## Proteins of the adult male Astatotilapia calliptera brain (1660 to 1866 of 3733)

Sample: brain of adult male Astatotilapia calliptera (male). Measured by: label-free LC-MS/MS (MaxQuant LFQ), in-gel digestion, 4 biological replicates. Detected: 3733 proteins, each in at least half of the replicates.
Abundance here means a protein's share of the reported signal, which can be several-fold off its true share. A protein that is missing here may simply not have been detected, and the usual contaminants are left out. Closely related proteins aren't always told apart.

cadherin 2 (CDH2) [ENSACLP00000032077.1]: 56 ppm; seizure related 6 homolog like (sez6l2) [ENSACLP00000009744.1]: 56 ppm; MAM domain containing glycosylp (MDGA2) [ENSACLP00000000795.1]: 56 ppm; pyridine nucleotide-disulphi (pyroxd2) [ENSACLP00000014934.1]: 56 ppm; dehydrogenase/reductase SDR fam (dhrs4) [ENSACLP00000016350.1]: 56 ppm; serine/threonine-protein phosphatase PP1-beta c (ENSACLP00000017600.1): 56 ppm; fructosamine 3 kinase related (fn3krp) [ENSACLP00000034474.1]: 56 ppm; MOB-like protein phocein (mob4) [ENSACLP00000034993.1]: 56 ppm; complement C9 (c9) [ENSACLP00000040053.1]: 56 ppm; guanylate cyclase 1 soluble (gucy1b1) [ENSACLP00000029545.1]: 55 ppm; si:ch1073-303k11.2 [ENSACLP00000022842.1]: 55 ppm; DEAD-box helicase 1 (ddx1) [ENSACLP00000012992.1]: 55 ppm; phosphoglucomutase 3 (pgm3) [ENSACLP00000011708.1]: 55 ppm; ENSACLP00000032373.1: 55 ppm; Ras protein specific guanin (rasgrf2b) [ENSACLP00000017914.1]: 55 ppm, seen in 3 of 4; sirtuin 5 (sirt5) [ENSACLP00000034946.1]: 55 ppm; vesicle trafficking 1 (vta1) [ENSACLP00000019905.1]: 55 ppm; karyopherin subunit alpha 4 (kpna4) [ENSACLP00000022628.1]: 55 ppm; SRC kinase signaling inhibitor (SRCIN1) [ENSACLP00000032534.1]: 55 ppm; proteasome activator subunit 2 (psme2) [ENSACLP00000018897.1]: 55 ppm; family with sequence similari (fam162a) [ENSACLP00000040012.1]: 55 ppm; spermine synthase (sms) [ENSACLP00000028132.1]: 55 ppm; TNF receptor associated protein (trap1) [ENSACLP00000041171.1]: 55 ppm; ribosomal protein S8a (rps8a) [ENSACLP00000009147.1]: 55 ppm; poly(A) binding protein cytopl (pabpc1a) [ENSACLP00000013789.1]: 55 ppm; diamine acetyltransferase 2-lik (SAT2) [ENSACLP00000015413.1]: 55 ppm; mitochondrial dicarboxylate (slc25a10) [ENSACLP00000032485.1]: 55 ppm.
ubiquitin-fold modifier conjugat (UFC1) [ENSACLP00000028639.1]: 55 ppm; dimethylglycine dehydrogenase (dmgdh) [ENSACLP00000039047.1]: 55 ppm; phospholipase A2 activating prot (plaa) [ENSACLP00000033455.1]: 55 ppm; heterogeneous nuclear ribonu (hnrnph1) [ENSACLP00000005062.1]: 54 ppm; neurotrophic receptor tyrosin (ntrk2a) [ENSACLP00000027020.1]: 54 ppm, seen in 3 of 4; ribosomal protein L15 (rpl15) [ENSACLP00000026253.1]: 54 ppm; GrpE like 1, mitochondrial (grpel1) [ENSACLP00000018430.1]: 54 ppm; leucine rich repeat LGI family (lgi2a) [ENSACLP00000000624.1]: 54 ppm; ribosomal protein S26 (rps26) [ENSACLP00000036906.1]: 54 ppm; complexin-1-like (cplx2l) [ENSACLP00000001212.1]: 54 ppm; methionine adenosyltransferase (mat2b) [ENSACLP00000002448.1]: 54 ppm; lysosome membrane protein 2- (scarb2c) [ENSACLP00000028422.1]: 54 ppm; ENSACLP00000013396.1: 54 ppm; G protein subunit gamma 2 (gng2) [ENSACLP00000003562.1]: 54 ppm; ENSACLP00000029713.1: 54 ppm; copine 4 (cpne4b) [ENSACLP00000030732.1]: 54 ppm; prostaglandin E synthase 3 (ptges3a) [ENSACLP00000004857.1]: 54 ppm; solute carrier family 22 me (slc22a23) [ENSACLP00000031481.1]: 54 ppm; enolase-phosphatase E1-lik (enoph1) [ENSACLP00000039275.1]: 53 ppm; glutamine--fructose-6-phospha (gfpt1) [ENSACLP00000013443.1]: 53 ppm; coronin 2B (coro2bb) [ENSACLP00000021160.1]: 53 ppm; phosphoglycolate phosphatase (pgp) [ENSACLP00000023956.1]: 53 ppm; HESX homeobox 1 (hesx1) [ENSACLP00000014482.1]: 53 ppm; golgin subfamily B member 1-like (ENSACLP00000004351.1): 53 ppm; Ro60, Y RNA binding protein (ro60) [ENSACLP00000017876.1]: 53 ppm; apolipoprotein B-100-like (apobb.2) [ENSACLP00000032902.1]: 53 ppm; BTB/POZ domain-containing pro (btbd17b) [ENSACLP00000037002.1]: 53 ppm.
mannosidase alpha class 2C me (man2c1) [ENSACLP00000025399.1]: 53 ppm; ENSACLP00000008823.1: 53 ppm; SET binding factor 1 (sbf1) [ENSACLP00000019050.1]: 53 ppm; uroporphyrinogen decarboxylase (urod) [ENSACLP00000031874.1]: 53 ppm; mitochondrial calcium uniporter (mcu) [ENSACLP00000038648.1]: 53 ppm; ADAM metallopeptidase domain (ADAM23) [ENSACLP00000012145.1]: 53 ppm; spliceosome associated factor (sart3) [ENSACLP00000038279.1]: 52 ppm; testin LIM domain protein (tes) [ENSACLP00000018317.1]: 52 ppm; acyl-CoA-binding domain- (zgc:163014) [ENSACLP00000034693.1]: 52 ppm; 60S ribosomal protein L19 (rpl19) [ENSACLP00000001540.1]: 52 ppm; kynurenine aminotransferase 1 (kyat1) [ENSACLP00000041339.1]: 52 ppm; mitochondrial fission factor (mff) [ENSACLP00000007766.1]: 52 ppm; dynamin-2-like (dnm2b) [ENSACLP00000035731.1]: 52 ppm; caseinolytic mitochondrial matr (clpp) [ENSACLP00000006770.1]: 52 ppm; karyopherin subunit alpha 3 (kpna3) [ENSACLP00000000864.1]: 52 ppm; microtubule associated monoox (mical3a) [ENSACLP00000009879.1]: 52 ppm, seen in 3 of 4; ENSACLP00000024064.1: 52 ppm; nudix hydrolase 21 (nudt21) [ENSACLP00000006524.1]: 52 ppm; N-acylsphingosine amidohydrol (asah1b) [ENSACLP00000040140.1]: 52 ppm; alpha-actinin-2 (actn2b) [ENSACLP00000031725.1]: 52 ppm, seen in 2 of 4; ubiquinol-cytochrome-c reductase c (uqcc1) [ENSACLP00000019544.1]: 52 ppm; glucose-6-phosphate dehydrogena (G6PD) [ENSACLP00000005428.1]: 52 ppm; ER lipid raft associated 1 (erlin1) [ENSACLP00000009272.1]: 52 ppm; mitochondrial fission regulat (mtfr1l) [ENSACLP00000024884.1]: 52 ppm; diacylglycerol kinase alpha-like (dgkaa) [ENSACLP00000034659.1]: 52 ppm, seen in 3 of 4; dihydrofolate reductase-l (zgc:153031) [ENSACLP00000006486.1]: 52 ppm; lipocalin-like (ENSACLP00000030750.1): 52 ppm, seen in 2 of 4.
signal transducer and activat (stat1a) [ENSACLP00000019938.1]: 52 ppm; clavesin 2 (clvs2) [ENSACLP00000004952.1]: 52 ppm; Fas associated factor family mem (faf2) [ENSACLP00000003162.1]: 52 ppm; cortactin binding protein 2 (cttnbp2) [ENSACLP00000019404.1]: 52 ppm; ENSACLP00000037520.1: 52 ppm; prostaglandin E synthase 2-li (ptgesl) [ENSACLP00000000787.1]: 51 ppm; PITH domain containing 1 (pithd1) [ENSACLP00000033073.1]: 51 ppm; splicing factor 3a subunit 1 (sf3a1) [ENSACLP00000018529.1]: 51 ppm; secretory carrier-associated (scamp1) [ENSACLP00000018219.1]: 51 ppm; dynactin subunit 5 (dctn5) [ENSACLP00000015104.1]: 51 ppm; succinate dehydrogenase comple (sdhdb) [ENSACLP00000028269.1]: 51 ppm, seen in 3 of 4; methylenetetrahydrofolate d (mthfd1b) [ENSACLP00000005354.1]: 51 ppm; glycerol-3-phosphate dehydrogenas (gpd1b) [ENSACLP00000031336.1]: 51 ppm; phosphatidylinositol-bindin (picalmb) [ENSACLP00000014124.1]: 51 ppm; ENSACLP00000031188.1: 51 ppm; ribosomal protein L21 (rpl21) [ENSACLP00000039189.1]: 51 ppm; ras-related protein Rab-6B (rab6ba) [ENSACLP00000037128.1]: 51 ppm; argininosuccinate lyase (asl) [ENSACLP00000010989.1]: 51 ppm; HDGF like 3 (HDGFL3) [ENSACLP00000000046.1]: 51 ppm; tripartite motif-containing pro (trim3a) [ENSACLP00000037104.1]: 51 ppm; neuroligin-2-like (nlgn2b) [ENSACLP00000012347.1]: 50 ppm; progesterone receptor membrane (pgrmc2) [ENSACLP00000017565.1]: 50 ppm; transmembrane protein 11 (tmem11) [ENSACLP00000010874.1]: 50 ppm; uncharacterized LOC (si:ch211-175m2.5) [ENSACLP00000021673.1]: 50 ppm; axin interactor, dorsalization (aida) [ENSACLP00000035679.1]: 50 ppm; Fas associated factor 1 (faf1) [ENSACLP00000004474.1]: 50 ppm; eukaryotic translation initiatio (eif3f) [ENSACLP00000005188.1]: 50 ppm.
family with sequence similar (fam136a) [ENSACLP00000027065.1]: 50 ppm; EF-hand domain family member D (efhd2) [ENSACLP00000004823.1]: 50 ppm; translocase of outer mitochon (tomm22) [ENSACLP00000025948.1]: 50 ppm; purine nucleoside phosphorylase- (pnp5b) [ENSACLP00000006763.1]: 50 ppm; KH-type splicing regulatory prot (khsrp) [ENSACLP00000030352.1]: 50 ppm; WASP family member 1 (wasf1) [ENSACLP00000024980.1]: 49 ppm; MICOS complex subunit mic25a- (chchd6b) [ENSACLP00000014633.1]: 49 ppm; leukocyte elastase inhib (SERPINB1) [ENSACLP00000022149.1]: 49 ppm; COP9 signalosome subunit 7A (cops7a) [ENSACLP00000037325.1]: 49 ppm; prolyl-tRNA synthetase associated domain-contain (ENSACLP00000004333.1): 49 ppm; metaxin 3 (mtx3) [ENSACLP00000005467.1]: 49 ppm; complement factor D-like (ENSACLP00000018016.1): 49 ppm; polyribonucleotide nucleotidy (PNPT1) [ENSACLP00000035876.1]: 49 ppm; rho GTPase-activati (si:ch211-114m9.1) [ENSACLP00000035085.1]: 49 ppm; ras-related protein Rab-5A (rab5aa) [ENSACLP00000026547.1]: 49 ppm; small nuclear ribonucleoprote (snrpg) [ENSACLP00000009255.1]: 49 ppm; prefoldin subunit 2 (pfdn2) [ENSACLP00000020869.1]: 49 ppm; si:dkeyp-27e10.3 (si:dkeyp-27e10.3) [ENSACLP00000008639.1]: 49 ppm; rho-related GTP-binding protein (rhoab) [ENSACLP00000031158.1]: 49 ppm; C-terminal-binding protein 1-l (ctbp1) [ENSACLP00000011294.1]: 49 ppm; protein O-GlcNAcase-like (ogal) [ENSACLP00000028742.1]: 49 ppm; leucine rich repeat LGI family (lgi3) [ENSACLP00000023733.1]: 49 ppm; ethylmalonyl-CoA decarboxylas (ECHDC1) [ENSACLP00000028777.1]: 49 ppm; leucine rich repeat containing (lrrc4ba) [ENSACLP00000035002.1]: 49 ppm; synaptogyrin 1 (SYNGR1) [ENSACLP00000011704.1]: 49 ppm; G protein-coupled receptor 1 (gpr158a) [ENSACLP00000012393.1]: 49 ppm; lon peptidase 1, mitochondrial (lonp1) [ENSACLP00000029952.1]: 49 ppm.
thymosin beta 4 X-linked (tmsb4x) [ENSACLP00000009771.1]: 49 ppm; ras homolog gene family, membe (rhoaa) [ENSACLP00000012848.1]: 49 ppm; visinin-like protein 1 (hpcal4) [ENSACLP00000018566.1]: 48 ppm, seen in 3 of 4; hypoxanthine-guanine phosphor (hprt1l) [ENSACLP00000039194.1]: 48 ppm; protein farnesyltransferase sub (fntb) [ENSACLP00000038974.1]: 48 ppm; solute carrier family 4 membe (SLC4A7) [ENSACLP00000013480.1]: 48 ppm; proteasome 26S subunit, non- (psmd4a) [ENSACLP00000015083.1]: 48 ppm; mal, T cell differentiation prote (mal2) [ENSACLP00000019929.1]: 48 ppm; heterogeneous nuclear ribonu (hnrnpk) [ENSACLP00000026822.1]: 48 ppm; monoacylglycerol lipa (si:ch211-117n7.7) [ENSACLP00000028549.1]: 48 ppm, seen in 2 of 4; chondroitin sulfate proteogl (cspg5a) [ENSACLP00000007418.1]: 48 ppm; glutamate decarboxylase 1 (gad1a) [ENSACLP00000014799.1]: 48 ppm; transmembrane protein 35A (tmem35) [ENSACLP00000001004.1]: 48 ppm; eukaryotic translation initiation factor 5A-1-li (ENSACLP00000010295.1): 48 ppm; sec1 family domain containing (scfd1) [ENSACLP00000025150.1]: 48 ppm; tissue specific transplantation (tsta3) [ENSACLP00000036568.1]: 48 ppm; programmed cell death protein (pdcd4a) [ENSACLP00000031050.1]: 48 ppm; clustered mitochondria homolo (cluha) [ENSACLP00000030589.1]: 48 ppm; coatomer protein complex subunit (cope) [ENSACLP00000032113.1]: 48 ppm; cytochrome b-c1 complex subun (uqcr10) [ENSACLP00000023236.1]: 48 ppm; glypican-1-like (gpc1b) [ENSACLP00000040348.1]: 48 ppm; cytoplasmic FMR1 interacting (cyfip1) [ENSACLP00000035348.1]: 48 ppm; chromosome 3 C20orf27 homolo (C20orf27) [ENSACLP00000019154.1]: 47 ppm; serine/threonine-protein kin (oxsr1a) [ENSACLP00000027973.1]: 47 ppm; small nuclear ribonucleoprote (snrpd1) [ENSACLP00000025572.1]: 47 ppm; solute carrier family 35 member G2-like (ENSACLP00000008420.1): 47 ppm; ENSACLP00000027689.1: 47 ppm.
WAS/WASL interacting protein fami (wipf2b) [ENSACLP00000022599.1]: 47 ppm; tumor susceptibility 101 (tsg101a) [ENSACLP00000001839.1]: 47 ppm; leucine zipper transcription f (lztfl1) [ENSACLP00000007345.1]: 47 ppm; ENSACLP00000001597.1: 47 ppm; dual specificity mitogen-activat (map2k6) [ENSACLP00000031168.1]: 47 ppm; DnaJ heat shock protein fami (dnaja2a) [ENSACLP00000031437.1]: 47 ppm; metaxin-1-like (mtx1a) [ENSACLP00000017796.1]: 47 ppm; si:ch211-106a19.1 [ENSACLP00000037293.1]: 47 ppm; small glutamine rich tetratric (sgta) [ENSACLP00000003468.1]: 47 ppm; prostaglandin reductase 2 (ptgr2) [ENSACLP00000011128.1]: 47 ppm; acyl-CoA thioesterase 13 (acot13) [ENSACLP00000023649.1]: 47 ppm; selenoprotein W, 2a (selenow2b) [ENSACLP00000037718.1]: 47 ppm, seen in 3 of 4; Rab geranylgeranyltransferase (rabggtb) [ENSACLP00000009282.1]: 47 ppm; bolA-like protein 2 (BOLA2) [ENSACLP00000010598.1]: 46 ppm; ribosomal protein L27 (rpl27) [ENSACLP00000033637.1]: 46 ppm; Rap guanine nucleotide exchange (rapgef2) [ENSACLP00000017950.1]: 46 ppm; nuclear receptor-binding prote (nrbp1) [ENSACLP00000034349.1]: 46 ppm; serpin family C member 1 (serpinc1) [ENSACLP00000031331.1]: 46 ppm; cytochrome b-c1 complex subunit 6, mitochondria (ENSACLP00000012337.1): 46 ppm; tissue factor-like (ENSACLP00000007834.1): 46 ppm; B-Raf proto-oncogene, serine/t (braf) [ENSACLP00000019947.1]: 46 ppm; surfeit 4 (surf4) [ENSACLP00000016660.1]: 46 ppm; leucine-rich repeat and immun (lingo1a) [ENSACLP00000037255.1]: 46 ppm; ribosomal protein L14 (rpl14) [ENSACLP00000008022.1]: 46 ppm; protein phosphatase 2 catalytic subunit alpha (ENSACLP00000021353.1): 46 ppm; phosphofructokinase, platelet a (pfkpa) [ENSACLP00000018378.1]: 46 ppm; protein EFR3 homolog B (efr3bb) [ENSACLP00000022570.1]: 46 ppm.
ras-related protein Rab-37-like (ENSACLP00000011719.1): 46 ppm; CCR4-NOT transcription complex (cnot1) [ENSACLP00000021173.1]: 46 ppm; ENSACLP00000003820.1: 46 ppm; glutamate ionotropic receptor (gria1a) [ENSACLP00000001118.1]: 46 ppm; NFS1 cysteine desulfurase (nfs1) [ENSACLP00000005846.1]: 46 ppm; peptidylprolyl isomerase H (ppih) [ENSACLP00000033426.1]: 46 ppm; ribosomal protein L32 (rpl32) [ENSACLP00000036915.1]: 46 ppm; adenylosuccinate synthetase is (adssl) [ENSACLP00000013856.1]: 46 ppm; RALBP1 associated Eps domain (reps1) [ENSACLP00000039886.1]: 46 ppm; cathepsin B-like (ctsba) [ENSACLP00000014081.1]: 46 ppm; signal peptidase complex subunit 2 (spcs2) [ENSACLP00000015028.1]: 46 ppm; 40S ribosomal protein S17 (RPS17) [ENSACLP00000024240.1]: 46 ppm; neuronal calcium sensor 1 (ENSACLP00000020802.1): 46 ppm; TBC1 domain family member 17 (tbc1d17) [ENSACLP00000034664.1]: 46 ppm; opioid-binding protein/cell adhesi (ntm) [ENSACLP00000002882.1]: 45 ppm; SH3 domain containing GRB2 (sh3gl1b) [ENSACLP00000032474.1]: 45 ppm; kinesin light chain 2 (ENSACLP00000021573.1): 45 ppm; ras-related protein Rab-1B (ENSACLP00000020123.1): 45 ppm.